# Mtap, S-methyl-5'-thioadenosine phosphorylase, Drosophila melanogaster

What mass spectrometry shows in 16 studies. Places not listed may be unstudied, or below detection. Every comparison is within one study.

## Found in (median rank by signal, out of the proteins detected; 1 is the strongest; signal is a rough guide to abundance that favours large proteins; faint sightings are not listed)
- preblastoderm embryo extract | no. 360 of 2500 (1 study)
- larva | no. 650 of 5100 (2 studies, 570 to 740)
- testis | no. 710 of 5700 (1 study)
- embryo | no. 380 of 1600 (1 study)
- prepupa | no. 910 of 6900 (1 study)
- whole body | no. 820 of 4300 (2 studies, 640 to 1000)
- head | no. 1200 of 5300 (3 studies, 270 to 1600)
- flight muscle | no. 1200 of 2200 (1 study)
- S2R+ cells | no. 1600 of 4200 (1 study)
- midgut | no. 1400 of 2400 (1 study)

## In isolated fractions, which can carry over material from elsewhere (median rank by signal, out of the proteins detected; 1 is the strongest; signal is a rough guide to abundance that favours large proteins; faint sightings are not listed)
- L2-4 cells, cytoplasm | no. 660 of 3300 (1 study)

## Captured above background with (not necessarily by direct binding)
- Golgi Mgat2-TurboID vs cytosolic V5-TurboID labeling [NeutrAvidin pull-downs of biotinylated proteins from fat body of Drosophila melanogaster larvae 6 h after wing imaginal disc ablation]: 3.9-fold (n=3)
- ER BirA*G3-ER vs cytosolic V5-TurboID labeling [NeutrAvidin pull-downs of biotinylated proteins from fat body of Drosophila melanogaster larvae 6 h after wing imaginal disc ablation]: 5.7-fold (n=3)
- Golgi Mgat2-TurboID vs cytosolic V5-TurboID labeling [NeutrAvidin pull-downs of biotinylated proteins from fat body of Drosophila melanogaster larvae 0 h after wing imaginal disc ablation]: 5.3-fold (n=3)
- ER BirA*G3-ER vs cytosolic V5-TurboID labeling [NeutrAvidin pull-downs of biotinylated proteins from fat body of Drosophila melanogaster larvae 0 h after wing imaginal disc ablation]: 7.5-fold (n=3)
- anti-BRP immunoprecipitation vs IgG control [immunoprecipitates from synaptosome preparations of adult Drosophila melanogaster heads]: 1400-fold (n=4)
- Golgi Mgat2-TurboID vs lacZ control without TurboID [biotinylated proteins pulled down from larval hemolymph of Drosophila melanogaster expressing a biotin ligase in the fat body]: 7.4-fold (n=3)
- ER BirA*G3-ER vs lacZ control without TurboID [biotinylated proteins pulled down from larval hemolymph of Drosophila melanogaster expressing a biotin ligase in the fat body]: 4.8-fold (n=3)

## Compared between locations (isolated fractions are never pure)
- jump muscle vs flight muscle [Drosophila melanogaster]: 1.6-fold higher (n=2)